Bos taurus N-acetyl-D-glucosamine kinase (NAGK) [Q3SZM9]

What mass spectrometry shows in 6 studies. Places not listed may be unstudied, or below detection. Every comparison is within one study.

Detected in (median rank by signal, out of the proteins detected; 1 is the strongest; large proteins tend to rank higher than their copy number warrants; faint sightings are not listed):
  submandibular gland  no. 490 of 3100 (1 study)
  myoblasts  no. 1500 of 4800 (1 study)
  kidney  no. 2000 of 5200 (1 study)
  granulosa cells  no. 2400 of 4100 (1 study)
  anterior pituitary  no. 2400 of 3800 (1 study)

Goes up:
  conventional differentiation medium vs undifferentiated myoblasts in myoblast medium [primary bovine myoblast lines derived from skeletal muscle and expanded in culture]: 1.7x (n=2)

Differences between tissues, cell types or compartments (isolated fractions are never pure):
  ovarian cortex vs ovarian medulla [Bos taurus decellularized extracellular matrix]: 2.2x lower (n=10)